# Uncharacterized protein (Amuc_0222) in Akkermansia muciniphila

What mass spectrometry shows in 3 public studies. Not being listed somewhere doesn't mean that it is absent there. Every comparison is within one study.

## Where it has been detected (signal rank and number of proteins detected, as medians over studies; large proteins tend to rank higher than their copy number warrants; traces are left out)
cultured cells  no. 400 of 1100 (2 studies, 240 to 550)
feces (Mus musculus with Bacteroides caecimuris with Akkermansia muciniphila)  no. 2100 of 3900 (1 study)

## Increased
feces of gnotobiotic mice colonized with Bacteroides caecimuris | added Akkermansia muciniphila vs Bacteroides caecimuris alone, in control mice | quantified only in wild type, +Akkermansia (n=6)
feces of gnotobiotic mice colonized with Bacteroides caecimuris | added Akkermansia muciniphila vs Bacteroides caecimuris alone, in Hsp60-deleted mice | quantified only in Hsp60 deletion, +Akkermansia (n=6)